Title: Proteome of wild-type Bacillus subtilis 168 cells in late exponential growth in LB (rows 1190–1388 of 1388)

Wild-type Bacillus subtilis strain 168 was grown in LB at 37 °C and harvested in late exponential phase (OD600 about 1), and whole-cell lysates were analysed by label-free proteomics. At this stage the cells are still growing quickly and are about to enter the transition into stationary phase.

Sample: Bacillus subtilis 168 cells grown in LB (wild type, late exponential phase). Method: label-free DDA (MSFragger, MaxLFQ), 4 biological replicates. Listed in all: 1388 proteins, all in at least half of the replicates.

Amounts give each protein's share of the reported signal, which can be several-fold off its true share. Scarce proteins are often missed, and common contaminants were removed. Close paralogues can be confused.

gene	name	share (ppm)
ydbM	Putative acyl-CoA dehydrogenase YdbM	29
pnbA	Para-nitrobenzyl esterase	29
yjcP	Uncharacterized protein YjcP	29
ydaF	Putative ribosomal N-acetyltransferase YdaF	29
pbpH	Penicillin-binding protein H	29
ycdF	Glucose 1-dehydrogenase 2	29
vpr	Minor extracellular protease Vpr	29
hemZ	Oxygen-independent coproporphyrinogen-III oxidase-like protein HemZ	29
ytrF	ABC transporter permease YtrF	29
thyA2	Thymidylate synthase 2	29
iscS2	Putative cysteine desulfurase IscS 2	29
recJ	Single-stranded-DNA-specific exonuclease RecJ	29
purE	N5-carboxyaminoimidazole ribonucleotide mutase	29
acuB	Acetoin utilization protein AcuB	28
gmuD	6-phospho-beta-glucosidase GmuD	28
cggR	Central glycolytic genes regulator	28
ldh	L-lactate dehydrogenase	28
yclJ	Uncharacterized transcriptional regulatory protein YclJ	28
yszB	UPF0735 ACT domain-containing protein YszB	28
recN	DNA repair protein RecN	28
pdaC	Peptidoglycan-N-acetylmuramic acid deacetylase PdaC	27
yjdI	Putative Cys-tRNA(Pro)/Cys-tRNA(Cys) deacylase YjdI	27
cssR	Transcriptional regulatory protein CssR	27
racE	Glutamate racemase 1	27
yrdA	Uncharacterized protein YrdA	27
yetH	Uncharacterized protein YetH	27
resE	Sensor histidine kinase ResE	27
polC	DNA polymerase III PolC-type	27
scmK	N-acetyl-S-(2-succino)cysteine monooxygenase	27
proG	Pyrroline-5-carboxylate reductase 3	27
yezE	Uncharacterized HTH-type transcriptional regulator YezE	27
qcrA	Menaquinol:cytochrome c reductase iron-sulfur subunit	27
ykqA	Putative gamma-glutamylcyclotransferase YkqA	26
mdtP	Multidrug transporter protein MdtP	26
proI	Pyrroline-5-carboxylate reductase 2	26
gltA	Glutamate synthase [NADPH] large chain	26
trpC	Indole-3-glycerol phosphate synthase	26
yeeB	Putative ATP-dependent helicase YeeB	26
yitH	Uncharacterized N-acetyltransferase YitH	26
clpQ	ATP-dependent protease subunit ClpQ	26
mhqA	Putative ring-cleaving dioxygenase MhqA	26
yvrO	Uncharacterized ABC transporter ATP-binding protein YvrO	26
mecA	Adapter protein MecA 1	26
yccK	Uncharacterized oxidoreductase YccK	26
maf	dTTP/UTP pyrophosphatase	26
ypiA	TPR repeat-containing protein YpiA	26
ypcP	5'-3' exonuclease	26
nos	Nitric oxide synthase oxygenase	25
ecfAB	Energy-coupling factor transporter ATP-binding protein EcfA2	25
dhbF	Dimodular nonribosomal peptide synthase	25
ytnA	Uncharacterized amino acid permease YtnA	25
lytD	Beta-N-acetylglucosaminidase	25
purQ	Phosphoribosylformylglycinamidine synthase subunit PurQ	25
yloC	Endoribonuclease YloC	25
xseA	Exodeoxyribonuclease 7 large subunit	25
ycgL	Uncharacterized protein YcgL	24
ytlQ	Uncharacterized protein YtlQ	24
birA	Bifunctional ligase/repressor BirA	24
rsbRD	RsbT co-antagonist protein RsbRD	24
yvzF	Uncharacterized protein YvzF	24
bacD	Alanine--anticapsin ligase	24
rnz	Ribonuclease Z	24
spoIIAA	Anti-sigma F factor antagonist	23
thyA1	Thymidylate synthase 1	23
phoR	Alkaline phosphatase synthesis sensor protein PhoR	23
yhgD	Uncharacterized HTH-type transcriptional regulator YhgD	23
divIB	Cell division protein DivIB	23
plsY	Glycerol-3-phosphate acyltransferase	23
aimA	Glutamate/serine transporter AimA	23
gntR	Gluconate operon transcriptional repressor	23
yvqK	Corrinoid adenosyltransferase	23
ywrF	Uncharacterized protein YwrF	22
tsaE	tRNA threonylcarbamoyladenosine biosynthesis protein TsaE	22
yhxD	Uncharacterized oxidoreductase YhxD	22
ymfI	Uncharacterized oxidoreductase YmfI	22
yfjP	Putative DNA-3-methyladenine glycosylase YfjP	22
yfhM	AB hydrolase superfamily protein YfhM	21
yhaQ	Uncharacterized ABC transporter ATP-binding protein YhaQ	21
yqfW	Putative nucleotidase YqfW	21
mutS	DNA mismatch repair protein MutS	21
nrgB	Nitrogen regulatory PII-like protein	21
rtp	Replication termination protein	21
ywfO	Uncharacterized protein YwfO	21
yabB	Probable RNA methyltransferase YabB	21
sspF	Protein SspF	20
yqkE	Uncharacterized protein YqkE	20
nagB	Glucosamine-6-phosphate deaminase 1	20
spx	Global transcriptional regulator Spx	20
exuR	Probable HTH-type transcriptional repressor ExuR	20
rbsR	Ribose operon repressor	20
yxjH	Uncharacterized protein YxjH	20
rapJ	Response regulator aspartate phosphatase J	20
ytrA	HTH-type transcriptional repressor YtrA	20
sacA	Sucrose-6-phosphate hydrolase	20
yxaD	Uncharacterized HTH-type transcriptional regulator YxaD	20
ycnE	Putative monooxygenase YcnE	20
yppF	Uncharacterized protein YppF	19
yktA	UPF0223 protein YktA	19
rsbX	Phosphoserine phosphatase RsbX	19
yqaR	Uncharacterized protein YqaR	19
ypzJ	Uncharacterized protein YpzJ	19
maeA	NAD-dependent malic enzyme 2	19
mtnE	L-glutamine--4-(methylsulfanyl)-2-oxobutanoate aminotransferase	18
ftsL	Cell division protein FtsL	18
miaA	tRNA dimethylallyltransferase	18
mtnW	2,3-diketo-5-methylthiopentyl-1-phosphate enolase	18
yxiG	Uncharacterized protein YxiG	18
yheG	Uncharacterized protein YheG	17
yyaE	Probable oxidoreductase YyaE	17
dinB	Protein DinB	16
yhaA	Putative amidohydrolase YhaA	16
flgM	Negative regulator of flagellin synthesis	16
nupG	Purine nucleoside transport protein NupG	16
yfiR	Uncharacterized HTH-type transcriptional regulator YfiR	16
addB	ATP-dependent helicase/deoxyribonuclease subunit B	16
dnaC	Replicative DNA helicase DnaC	16
fliK	Probable flagellar hook-length control protein	16
yrhG	Uncharacterized transporter YrhG	15
ydeP	Uncharacterized HTH-type transcriptional regulator YdeP	15
yaaN	Uncharacterized protein YaaN	15
ogt	Methylated-DNA--protein-cysteine methyltransferase, constitutive	15
scmP	N-acetylcysteine deacetylase	15
yojO	Uncharacterized protein YojO	15
ylbL	Uncharacterized protein YlbL	15
yteJ	Uncharacterized membrane protein YteJ	15
yvgL	Putative ABC transporter substrate-binding lipoprotein YvgL	15
ytwF	Putative sulfurtransferase YtwF	15
rsfS	Ribosomal silencing factor RsfS	15
yunD	Uncharacterized metallophosphoesterase YunD	15
yitW	Fe-S protein maturation auxiliary factor YitW	15
yopS	SPbeta prophage-derived uncharacterized HTH-type transcriptional regulator YopS	14
hrcA	Heat-inducible transcription repressor HrcA	14
walK	Sensor histidine kinase WalK	14
yprA	Uncharacterized ATP-dependent helicase YprA	14
ytrB	ABC transporter ATP-binding protein YtrB	14
purK	N5-carboxyaminoimidazole ribonucleotide synthase	14
yrhO	Uncharacterized protein YrhO	14
csbB	Putative glycosyltransferase CsbB	13
fliF	Flagellar M-ring protein	13
yodB	HTH-type transcriptional regulator YodB	13
ywdI	Uncharacterized protein YwdI	13
yrvJ	Putative N-acetylmuramoyl-L-alanine amidase YrvJ	13
yclM	Aspartokinase 3	12
ung	Uracil-DNA glycosylase	12
fadA	3-ketoacyl-CoA thiolase	12
cobB	NAD-dependent protein deacetylase	12
araR	Arabinose metabolism transcriptional repressor	12
yuxO	Putative esterase ComA2	12
ywqK	Immunity protein YwqK	12
yobJ	Uncharacterized protein YobJ	11
fadE	Probable acyl-CoA dehydrogenase	11
grpE	Protein GrpE	11
yukB	ESX secretion system protein YukB	11
leuA	2-isopropylmalate synthase	11
ywpJ	Phosphatase YwpJ	11
ydjA	Type II restriction enzyme BsuMI component YdjA	11
yurK	Uncharacterized HTH-type transcriptional regulator YurK	11
thiN	Thiamine pyrophosphokinase	11
yfmF	Fe(3+)-citrate import ATP-binding protein YfmF	10
yflT	General stress protein 17M	10
yceG	Uncharacterized protein YceG	10
minJ	Cell division topological determinant MinJ	10
pit	Probable low-affinity inorganic phosphate transporter	10
sinI	Protein SinI	10
sspC	Small, acid-soluble spore protein C	9.8
pbpA	Penicillin-binding protein 2A	9.8
yvcP	Uncharacterized transcriptional regulatory protein YvcP	9.8
yopJ	SPbeta prophage-derived uncharacterized protein YopJ	9.7
albC	Putative ABC transporter ATP-binding protein AlbC	9.7
iolJ	6-phospho-5-dehydro-2-deoxy-D-gluconate aldolase	9.6
yitU	5-amino-6-(5-phospho-D-ribitylamino)uracil phosphatase YitU	9.5
amhX	Amidohydrolase AmhX	9.5
mtlF	Mannitol-specific phosphotransferase enzyme IIA component	9.2
ykuI	Uncharacterized EAL-domain containing protein YkuI	9.1
flhF	Flagellar biosynthesis protein FlhF	9
ytkA	Uncharacterized protein YtkA	8.9
ltaS2	Lipoteichoic acid synthase 2	8.6
rsiX	Anti-sigma-X factor RsiX	8.5
yqiK	Uncharacterized protein YqiK	8.4
xynB	Beta-xylosidase	8.3
sufA	Uncharacterized protein SufA	8.2
cypB	Bifunctional cytochrome P450/NADPH--P450 reductase 2	8
gdpP	Cyclic-di-AMP phosphodiesterase GdpP	7.8
floT	Flotillin-like protein FloT	7.8
argC	N-acetyl-gamma-glutamyl-phosphate reductase	7.8
yueB	ESX secretion system protein YueB	7.6
yojK	Uncharacterized UDP-glucosyltransferase YojK	7.5
iolE	Inosose dehydratase	7.3
cotE	Spore coat protein E	7.2
dnaG	DNA primase	7.2
fadH	Probable 2,4-dienoyl-CoA reductase [(2E)-enoyl-CoA-producing]	6.9
yjcQ	Uncharacterized protein YjcQ	6.8
yetN	Uncharacterized protein YetN	6.7
yxbD	Uncharacterized protein YxbD	6.4
yrbC	Probable transcriptional regulatory protein YrbC	6.1
ypsA	UPF0398 protein YpsA	5.9
addA	ATP-dependent helicase/nuclease subunit A	5.9
tlpC	Methyl-accepting chemotaxis protein TlpC	5.6
yjgD	Uncharacterized protein YjgD	4.7